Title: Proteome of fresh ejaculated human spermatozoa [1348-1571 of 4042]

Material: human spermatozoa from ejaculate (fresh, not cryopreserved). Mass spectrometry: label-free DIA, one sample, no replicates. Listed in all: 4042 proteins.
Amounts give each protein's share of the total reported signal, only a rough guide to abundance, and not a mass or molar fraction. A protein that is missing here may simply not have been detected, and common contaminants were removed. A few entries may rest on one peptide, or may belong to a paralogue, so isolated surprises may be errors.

1348. ARMC6 (Armadillo repeat-containing protein 6) [Q6NXE6]: 100 ppm
1349. SMG1 (Serine/threonine-protein kinase SMG1) [Q96Q15]: 100 ppm
1350. CAPG (Macrophage-capping protein) [P40121]: 100 ppm
1351. CNP (2',3'-cyclic-nucleotide 3'-phosphodiesterase) [P09543]: 100 ppm
1352. SCFD1 (Sec1 family domain-containing protein 1) [Q8WVM8]: 100 ppm
1353. APEH (Acylamino-acid-releasing enzyme) [P13798]: 100 ppm
1354. PPP3CC (Serine/threonine-protein phosphatase 2B catalytic subunit gamma isoform) [P48454]: 100 ppm
1355. SLC25A17 (Peroxisomal membrane protein PMP34) [O43808]: 100 ppm
1356. PDXK (Pyridoxal kinase) [O00764]: 100 ppm
1357. SAMM50 (Sorting and assembly machinery component 50 homolog) [Q9Y512]: 100 ppm
1358. ARPIN (Arpin) [Q7Z6K5]: 100 ppm
1359. GSTT2B (Glutathione S-transferase theta-2B) [P0CG30]: 100 ppm
1360. RPL28 (Large ribosomal subunit protein eL28) [P46779]: 100 ppm
1361. HSDL2 (Hydroxysteroid dehydrogenase-like protein 2) [Q6YN16]: 100 ppm
1362. GMPS (GMP synthase [glutamine-hydrolyzing]) [P49915]: 100 ppm
1363. HIGD1A (HIG1 domain family member 1A, mitochondrial) [Q9Y241]: 99 ppm
1364. LARP1B (La-related protein 1B) [Q659C4]: 99 ppm
1365. RTN3 (Reticulon-3) [O95197]: 99 ppm
1366. NDRG3 (Protein NDRG3) [Q9UGV2]: 99 ppm
1367. DHX15 (ATP-dependent RNA helicase DHX15) [O43143]: 99 ppm
1368. LANCL2 (LanC-like protein 2) [Q9NS86]: 99 ppm
1369. DDB2 (DNA damage-binding protein 2) [Q92466]: 99 ppm
1370. RELA (Transcription factor p65) [Q04206]: 99 ppm
1371. HUWE1 (E3 ubiquitin-protein ligase HUWE1) [Q7Z6Z7]: 99 ppm
1372. TRAP1 (Heat shock protein 75 kDa, mitochondrial) [Q12931]: 99 ppm
1373. PPP6R2 (Serine/threonine-protein phosphatase 6 regulatory subunit 2) [O75170]: 99 ppm
1374. GDPD1 (Lysophospholipase D GDPD1) [Q8N9F7]: 99 ppm
1375. TMCO5A (Transmembrane and coiled-coil domain-containing protein 5A) [Q8N6Q1]: 99 ppm
1376. ADCK5 (Uncharacterized aarF domain-containing protein kinase 5) [Q3MIX3]: 99 ppm
1377. DHRS7B (Dehydrogenase/reductase SDR family member 7B) [Q6IAN0]: 98 ppm
1378. LRWD1 (Leucine-rich repeat and WD repeat-containing protein 1) [Q9UFC0]: 98 ppm
1379. CCDC90B (Coiled-coil domain-containing protein 90B, mitochondrial) [Q9GZT6]: 98 ppm
1380. GSTO1 (Glutathione S-transferase omega-1) [P78417]: 98 ppm
1381. DNAI1 (Dynein axonemal intermediate chain 1) [Q9UI46]: 98 ppm
1382. ILVBL (2-hydroxyacyl-CoA lyase 2) [A1L0T0]: 98 ppm
1383. NAP1L1 (Nucleosome assembly protein 1-like 1) [P55209]: 98 ppm
1384. MYO6 (Unconventional myosin-VI) [Q9UM54]: 98 ppm
1385. AASDHPPT (L-aminoadipate-semialdehyde dehydrogenase-phosphopantetheinyl transferase) [Q9NRN7]: 98 ppm
1386. LPCAT2 (Lysophosphatidylcholine acyltransferase 2) [Q7L5N7]: 98 ppm
1387. MAPRE1 (Microtubule-associated protein RP/EB family member 1) [Q15691]: 98 ppm
1388. GARIN5B (Golgi-associated RAB2 interactor protein 5B) [Q8N5Q1]: 98 ppm
1389. SLC16A1 (Monocarboxylate transporter 1) [P53985]: 97 ppm
1390. SEPTIN4 (Septin-4) [O43236]: 97 ppm
1391. UBA3 (NEDD8-activating enzyme E1 catalytic subunit) [Q8TBC4]: 97 ppm
1392. GDI1 (Rab GDP dissociation inhibitor alpha) [P31150]: 97 ppm
1393. GAPVD1 (GTPase-activating protein and VPS9 domain-containing protein 1) [Q14C86]: 97 ppm
1394. BNC2 (Zinc finger protein basonuclin-2) [Q6ZN30]: 97 ppm
1395. ALG1 (Chitobiosyldiphosphodolichol beta-mannosyltransferase) [Q9BT22]: 97 ppm
1396. LAMC1 (Laminin subunit gamma-1) [P11047]: 97 ppm
1397. DDB1 (DNA damage-binding protein 1) [Q16531]: 97 ppm
1398. C17orf75 (Protein Njmu-R1) [Q9HAS0]: 97 ppm
1399. HACL1 (2-hydroxyacyl-CoA lyase 1) [Q9UJ83]: 96 ppm
1400. FAM187B (Protein FAM187B) [Q17R55]: 96 ppm
1401. SLFNL1 (Schlafen-like protein 1) [Q499Z3]: 96 ppm
1402. CHDH (Choline dehydrogenase, mitochondrial) [Q8NE62]: 96 ppm
1403. RETREG2 (Reticulophagy regulator 2) [Q8NC44]: 96 ppm
1404. DYNC1LI1 (Cytoplasmic dynein 1 light intermediate chain 1) [Q9Y6G9]: 96 ppm
1405. H1-0 (Histone H1.0) [P07305]: 96 ppm
1406. TSPAN16 (Tetraspanin-16) [Q9UKR8]: 96 ppm
1407. FBLN2 (Fibulin-2) [P98095]: 96 ppm
1408. GGPS1 (Geranylgeranyl pyrophosphate synthase) [O95749]: 96 ppm
1409. SLC25A13 (Electrogenic aspartate/glutamate antiporter SLC25A13, mitochondrial) [Q9UJS0]: 96 ppm
1410. PMM2 (Phosphomannomutase 2) [O15305]: 96 ppm
1411. DDHD1 (Phospholipase DDHD1) [Q8NEL9]: 96 ppm
1412. UAP1 (UDP-N-acetylhexosamine pyrophosphorylase) [Q16222]: 96 ppm
1413. SRI (Sorcin) [P30626]: 96 ppm
1414. SLC33A1 (Acetyl-coenzyme A transporter 1) [O00400]: 95 ppm
1415. RPS28 (Small ribosomal subunit protein eS28) [P62857]: 95 ppm
1416. PSMB4 (Proteasome subunit beta type-4) [P28070]: 95 ppm
1417. DARS2 (Aspartate--tRNA ligase, mitochondrial) [Q6PI48]: 95 ppm
1418. DMAC2L (ATP synthase subunit s, mitochondrial) [Q99766]: 95 ppm
1419. NAPRT (Nicotinate phosphoribosyltransferase) [Q6XQN6]: 95 ppm
1420. CFAP91 (Cilia- and flagella-associated protein 91) [Q7Z4T9]: 95 ppm
1421. TPMT (Thiopurine S-methyltransferase) [P51580]: 94 ppm
1422. NFS1 (Cysteine desulfurase) [Q9Y697]: 94 ppm
1423. DNAH3 (Dynein axonemal heavy chain 3) [Q8TD57]: 94 ppm
1424. PREP (Prolyl endopeptidase) [P48147]: 94 ppm
1425. SNAP29 (Synaptosomal-associated protein 29) [O95721]: 94 ppm
1426. RTRAF (RNA transcription, translation and transport factor protein) [Q9Y224]: 94 ppm
1427. ZG16B (Pancreatic adenocarcinoma up-regulated factor) [Q96DA0]: 94 ppm
1428. CAPZA1 (F-actin-capping protein subunit alpha-1) [P52907]: 94 ppm
1429. NAE1 (NEDD8-activating enzyme E1 regulatory subunit) [Q13564]: 94 ppm
1430. GNMT (Glycine N-methyltransferase) [Q14749]: 94 ppm
1431. COASY (Bifunctional coenzyme A synthase) [Q13057]: 94 ppm
1432. CYB5A (Cytochrome b5) [P00167]: 94 ppm
1433. ALG5 (Dolichyl-phosphate beta-glucosyltransferase) [Q9Y673]: 93 ppm
1434. TBCEL (Tubulin-specific chaperone cofactor E-like protein) [Q5QJ74]: 93 ppm
1435. RAB8B (Ras-related protein Rab-8B) [Q92930]: 93 ppm
1436. TRBV27/TRBV28 (T cell receptor beta variable 27) [A0A0K0K1C4]: 93 ppm
1437. HDDC2 (5'-deoxynucleotidase HDDC2) [Q7Z4H3]: 93 ppm
1438. SLCO6A1 (Solute carrier organic anion transporter family member 6A1) [Q86UG4]: 93 ppm
1439. CHMP2A (Charged multivesicular body protein 2a) [O43633]: 93 ppm
1440. TRADD (Tumor necrosis factor receptor type 1-associated DEATH domain protein) [Q15628]: 93 ppm
1441. CORO7 (Coronin-7) [P57737]: 93 ppm
1442. CHCHD3 (MICOS complex subunit MIC19) [Q9NX63]: 92 ppm
1443. TMX1 (Thioredoxin-related transmembrane protein 1) [Q9H3N1]: 92 ppm
1444. TMEM120A (Transmembrane protein 120A) [Q9BXJ8]: 92 ppm
1445. ERLEC1 (Endoplasmic reticulum lectin 1) [Q96DZ1]: 92 ppm
1446. VPS29 (Vacuolar protein sorting-associated protein 29) [Q9UBQ0]: 91 ppm
1447. GSG1 (Germ cell-specific gene 1 protein) [Q2KHT4]: 91 ppm
1448. AIP (AH receptor-interacting protein) [O00170]: 91 ppm
1449. ALDH7A1 (Alpha-aminoadipic semialdehyde dehydrogenase) [P49419]: 91 ppm
1450. NASP (Nuclear autoantigenic sperm protein) [P49321]: 91 ppm
1451. SEPTIN5 (Septin-5) [Q99719]: 91 ppm
1452. SYVN1 (E3 ubiquitin-protein ligase synoviolin) [Q86TM6]: 91 ppm
1453. TMPRSS12 (Transmembrane protease serine 12) [Q86WS5]: 91 ppm
1454. COPG2 (Coatomer subunit gamma-2) [Q9UBF2]: 91 ppm
1455. CD38 (ADP-ribosyl cyclase/cyclic ADP-ribose hydrolase 1) [P28907]: 91 ppm
1456. CFAP45 (Cilia- and flagella-associated protein 45) [Q9UL16]: 91 ppm
1457. HPX (Hemopexin) [P02790]: 90 ppm
1458. RNASE13 (Probable inactive ribonuclease-like protein 13) [Q5GAN3]: 90 ppm
1459. PRDX3 (Thioredoxin-dependent peroxide reductase, mitochondrial) [P30048]: 90 ppm
1460. VTA1 (Vacuolar protein sorting-associated protein VTA1 homolog) [Q9NP79]: 90 ppm
1461. IMPDH1 (Inosine-5'-monophosphate dehydrogenase 1) [P20839]: 90 ppm
1462. PRSS58 (Serine protease 58) [Q8IYP2]: 90 ppm
1463. PPIL3 (Peptidyl-prolyl cis-trans isomerase-like 3) [Q9H2H8]: 90 ppm
1464. SPATA31D3/SPATA31D4 (Spermatogenesis-associated protein 31D3) [P0C874]: 90 ppm
1465. ADRM1 (Proteasomal ubiquitin receptor ADRM1) [Q16186]: 90 ppm
1466. TRIM42 (Tripartite motif-containing protein 42) [Q8IWZ5]: 90 ppm
1467. C11orf54 (Ester hydrolase C11orf54) [Q9H0W9]: 90 ppm
1468. YWHAH (14-3-3 protein eta) [Q04917]: 90 ppm
1469. ECPAS (Proteasome adapter and scaffold protein ECM29) [Q5VYK3]: 90 ppm
1470. NEU1 (Sialidase-1) [Q99519]: 90 ppm
1471. APOD (Apolipoprotein D) [P05090]: 90 ppm
1472. MON2 (Protein MON2 homolog) [Q7Z3U7]: 90 ppm
1473. BSCL2 (Seipin) [Q96G97]: 89 ppm
1474. WIPI2 (WD repeat domain phosphoinositide-interacting protein 2) [Q9Y4P8]: 89 ppm
1475. CCS (Copper chaperone for superoxide dismutase) [O14618]: 89 ppm
1476. TRIML1 (Probable E3 ubiquitin-protein ligase TRIML1) [Q8N9V2]: 89 ppm
1477. MAPRE3 (Microtubule-associated protein RP/EB family member 3) [Q9UPY8]: 89 ppm
1478. PTPRC (Receptor-type tyrosine-protein phosphatase C) [P08575]: 89 ppm
1479. SOD2 (Superoxide dismutase [Mn], mitochondrial) [P04179]: 89 ppm
1480. GLRX (Glutaredoxin-1) [P35754]: 89 ppm
1481. MCTS1 (Malignant T-cell-amplified sequence 1) [Q9ULC4]: 89 ppm
1482. NDUFS2 (NADH dehydrogenase [ubiquinone] iron-sulfur protein 2, mitochondrial) [O75306]: 89 ppm
1483. TNPO1 (Transportin-1) [Q92973]: 89 ppm
1484. COPS3 (COP9 signalosome complex subunit 3) [Q9UNS2]: 89 ppm
1485. OTUB2 (Ubiquitin thioesterase OTUB2) [Q96DC9]: 89 ppm
1486. LGALS3BP (Galectin-3-binding protein) [Q08380]: 88 ppm
1487. EIF2B3 (Translation initiation factor eIF2B subunit gamma) [Q9NR50]: 88 ppm
1488. TLN1 (Talin-1) [Q9Y490]: 88 ppm
1489. ATP6AP2 (Renin receptor) [O75787]: 88 ppm
1490. SEC31A (Protein transport protein Sec31A) [O94979]: 88 ppm
1491. CFAP410 (Cilia- and flagella-associated protein 410) [O43822]: 88 ppm
1492. NUP214 (Nuclear pore complex protein Nup214) [P35658]: 88 ppm
1493. GPR89A/GPR89B (Golgi pH regulator A) [B7ZAQ6]: 88 ppm
1494. DDT (D-dopachrome decarboxylase) [P30046]: 88 ppm
1495. NNT (NAD(P) transhydrogenase, mitochondrial) [Q13423]: 88 ppm
1496. TMCO1 (Calcium load-activated calcium channel) [Q9UM00]: 87 ppm
1497. HSDL1 (Inactive hydroxysteroid dehydrogenase-like protein 1) [Q3SXM5]: 87 ppm
1498. RIBC2 (RIB43A-like with coiled-coils protein 2) [Q9H4K1]: 87 ppm
1499. SEL1L (Protein sel-1 homolog 1) [Q9UBV2]: 87 ppm
1500. DPY30 (Protein dpy-30 homolog) [Q9C005]: 87 ppm
1501. NT5C2 (Cytosolic purine 5'-nucleotidase) [P49902]: 87 ppm
1502. XRCC6 (X-ray repair cross-complementing protein 6) [P12956]: 87 ppm
1503. PBXIP1 (Pre-B-cell leukemia transcription factor-interacting protein 1) [Q96AQ6]: 86 ppm
1504. CAST (Calpastatin) [P20810]: 86 ppm
1505. SLC25A12 (Electrogenic aspartate/glutamate antiporter SLC25A12, mitochondrial) [O75746]: 86 ppm
1506. IFT172 (Intraflagellar transport protein 172 homolog) [Q9UG01]: 86 ppm
1507. NUDT2 (Bis(5'-nucleosyl)-tetraphosphatase [asymmetrical]) [P50583]: 86 ppm
1508. ECI1 (Enoyl-CoA delta isomerase 1, mitochondrial) [P42126]: 86 ppm
1509. THSD4 (Thrombospondin type-1 domain-containing protein 4) [Q6ZMP0]: 86 ppm
1510. COX7A2L (Cytochrome c oxidase subunit 7A2-like, mitochondrial) [O14548]: 86 ppm
1511. WBP2NL (Postacrosomal sheath WW domain-binding protein) [Q6ICG8]: 86 ppm
1512. EIF2S2 (Eukaryotic translation initiation factor 2 subunit 2) [P20042]: 86 ppm
1513. RGS22 (Regulator of G-protein signaling 22) [Q8NE09]: 86 ppm
1514. OPA1 (Dynamin-like GTPase OPA1, mitochondrial) [O60313]: 85 ppm
1515. ALG10 (Dol-P-Glc:Glc(2)Man(9)GlcNAc(2)-PP-Dol alpha-1,2-glucosyltransferase) [Q5BKT4]: 85 ppm
1516. CFL2 (Cofilin-2) [Q9Y281]: 85 ppm
1517. FLII (Protein flightless-1 homolog) [Q13045]: 85 ppm
1518. DNAH6 (Dynein axonemal heavy chain 6) [Q9C0G6]: 85 ppm
1519. TMEM205 (Transmembrane protein 205) [Q6UW68]: 85 ppm
1520. PFKFB2 (6-phosphofructo-2-kinase/fructose-2,6-bisphosphatase 2) [O60825]: 85 ppm
1521. SMCHD1 (Structural maintenance of chromosomes flexible hinge domain-containing protein 1) [A6NHR9]: 85 ppm
1522. ERMP1 (Endoplasmic reticulum metallopeptidase 1) [Q7Z2K6]: 85 ppm
1523. SELENOT (Thioredoxin reductase-like selenoprotein T) [P62341]: 85 ppm
1524. GPS1 (COP9 signalosome complex subunit 1) [Q13098]: 85 ppm
1525. NUDCD2 (NudC domain-containing protein 2) [Q8WVJ2]: 85 ppm
1526. TTC21A (Tetratricopeptide repeat protein 21A) [Q8NDW8]: 85 ppm
1527. AP2A2 (AP-2 complex subunit alpha-2) [O94973]: 85 ppm
1528. RPS10 (Small ribosomal subunit protein eS10) [P46783]: 84 ppm
1529. MATN2 (Matrilin-2) [O00339]: 84 ppm
1530. EDIL3 (EGF-like repeat and discoidin I-like domain-containing protein 3) [O43854]: 84 ppm
1531. IFT56 (Intraflagellar transport protein 56) [A0AVF1]: 84 ppm
1532. SMCP (Sperm mitochondrial-associated cysteine-rich protein) [P49901]: 84 ppm
1533. SPAG16 (Sperm-associated antigen 16 protein) [Q8N0X2]: 84 ppm
1534. ATP6V1E2 (V-type proton ATPase subunit E 2) [Q96A05]: 84 ppm
1535. TBC1D21 (TBC1 domain family member 21) [Q8IYX1]: 84 ppm
1536. SRP14 (Signal recognition particle 14 kDa protein) [P37108]: 84 ppm
1537. PRSS54 (Inactive serine protease 54) [Q6PEW0]: 84 ppm
1538. TNPO3 (Transportin-3) [Q9Y5L0]: 84 ppm
1539. NAP1L4 (Nucleosome assembly protein 1-like 4) [Q99733]: 84 ppm
1540. IFT70A (Intraflagellar transport protein 70A) [Q86WT1]: 84 ppm
1541. TMEM53 (Transmembrane protein 53) [Q6P2H8]: 84 ppm
1542. RAB4B (Ras-related protein Rab-4B) [P61018]: 84 ppm
1543. RPS6KA3 (Ribosomal protein S6 kinase alpha-3) [P51812]: 83 ppm
1544. ERGIC2 (Endoplasmic reticulum-Golgi intermediate compartment protein 2) [Q96RQ1]: 83 ppm
1545. PIAS2 (E3 SUMO-protein ligase PIAS2) [O75928]: 83 ppm
1546. HMGB4 (High mobility group protein B4) [Q8WW32]: 83 ppm
1547. FAM114A2 (Protein FAM114A2) [Q9NRY5]: 83 ppm
1548. CHPT1 (Cholinephosphotransferase 1) [Q8WUD6]: 83 ppm
1549. DPM3 (Dolichol-phosphate mannosyltransferase subunit 3) [Q9P2X0]: 83 ppm
1550. CCDC188 (Coiled-coil domain-containing protein 188) [H7C350]: 83 ppm
1551. IFT52 (Intraflagellar transport protein 52 homolog) [Q9Y366]: 83 ppm
1552. HSPA13 (Heat shock 70 kDa protein 13) [P48723]: 83 ppm
1553. ORMDL2/ORMDL1 (ORM1-like protein 2) [Q53FV1]: 83 ppm
1554. PDXDC1 (Pyridoxal-dependent decarboxylase domain-containing protein 1) [Q6P996]: 83 ppm
1555. KBTBD3 (Kelch repeat and BTB domain-containing protein 3) [Q8NAB2]: 82 ppm
1556. IQCF6 (IQ domain-containing protein F6) [A8MYZ5]: 82 ppm
1557. NDUFA11 (NADH dehydrogenase [ubiquinone] 1 alpha subcomplex subunit 11) [Q86Y39]: 82 ppm
1558. TMEM30A (Cell cycle control protein 50A) [Q9NV96]: 82 ppm
1559. RSPH14 (Radial spoke head 14 homolog) [Q9UHP6]: 82 ppm
1560. ACTN4 (Alpha-actinin-4) [O43707]: 82 ppm
1561. ANP32B (Acidic leucine-rich nuclear phosphoprotein 32 family member B) [Q92688]: 82 ppm
1562. SMIM7 (Small integral membrane protein 7) [Q9BQ49]: 81 ppm
1563. PATE2 (Prostate and testis expressed protein 2) [Q6UY27]: 81 ppm
1564. CCDC116 (Coiled-coil domain-containing protein 116) [Q8IYX3]: 81 ppm
1565. ODAD1 (Outer dynein arm-docking complex subunit 1) [Q96M63]: 81 ppm
1566. ARIH1 (E3 ubiquitin-protein ligase ARIH1) [Q9Y4X5]: 81 ppm
1567. C1orf202 (Uncharacterized protein C1orf202) [A0A1W2PPE3]: 81 ppm
1568. SRPK1 (SRSF protein kinase 1) [Q96SB4]: 81 ppm
1569. APPL2 (DCC-interacting protein 13-beta) [Q8NEU8]: 81 ppm
1570. FBXO2 (F-box only protein 2) [Q9UK22]: 81 ppm
1571. ACAD9 (Complex I assembly factor ACAD9, mitochondrial) [Q9H845]: 81 ppm